**PRNP Major prion protein in Bos taurus**

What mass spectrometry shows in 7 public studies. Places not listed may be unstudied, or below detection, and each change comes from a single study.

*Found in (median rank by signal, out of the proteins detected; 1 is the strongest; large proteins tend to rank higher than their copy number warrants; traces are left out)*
cerebral cortex  #640 of 1200 (1 study)
anterior pituitary  #1800 of 3800 (1 study)
myoblasts  #2300 of 4800 (1 study)
arcuate nucleus  #2600 of 4300 (1 study)

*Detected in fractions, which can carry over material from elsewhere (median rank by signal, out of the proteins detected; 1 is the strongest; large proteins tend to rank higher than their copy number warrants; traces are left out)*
rod outer segments, membranes  #210 of 2900 (1 study)
seminal plasma, extracellular vesicles  #510 of 1800 (1 study)

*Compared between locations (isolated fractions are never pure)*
outer cortex region 1 vs outer cortex region 2, in insoluble fraction of lens cortex fiber cells from bovine lenses: 3.3-fold lower (n=4)